# PCYT2 ethanolamine-phosphate cytidylyltransferase, Macaca mulatta

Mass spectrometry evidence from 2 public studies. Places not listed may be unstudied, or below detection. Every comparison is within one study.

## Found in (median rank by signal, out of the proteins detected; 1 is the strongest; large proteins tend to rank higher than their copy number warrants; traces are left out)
• liver — #420 of 4900 (1 study)
• kidney — #940 of 5900 (1 study)
• hippocampus — #1000 of 5800 (1 study)
• hypothalamus — #1100 of 6100 (1 study)
• adrenal gland — #1300 of 7100 (1 study)
• duodenum — #1300 of 5900 (1 study)
• supramarginal gyrus — #1400 of 6200 (1 study)
• superior temporal gyrus — #1400 of 6000 (1 study)
• seminal plasma — #750 of 1600 (1 study)
• pancreas — #1400 of 5300 (1 study)
• frontal pole — #1700 of 6000 (1 study)
• fallopian tube — #1800 of 6400 (1 study)
• cecum — #1800 of 6500 (1 study)
• stomach — #1900 of 6600 (1 study)
• thymus — #2000 of 6800 (1 study)
• lung — #2000 of 6200 (1 study)
• aortic arch — #1800 of 4800 (1 study)
• skeletal muscle — #1200 of 2000 (1 study)
• thyroid gland — #2000 of 5000 (1 study)
• heart — #1600 of 3300 (1 study)
• pituitary gland — #2400 of 7200 (1 study)
• carotid artery — #2000 of 4500 (1 study)
• ileocecum — #2200 of 5300 (1 study)
• spleen — #2500 of 6400 (1 study)
• skin of back — #2500 of 5300 (1 study)
• facial skin — #2000 of 3400 (1 study)
• femoral artery — #2200 of 3500 (1 study)
• ovary — #2500 of 4400 (1 study)
• uterus — #2700 of 4800 (1 study)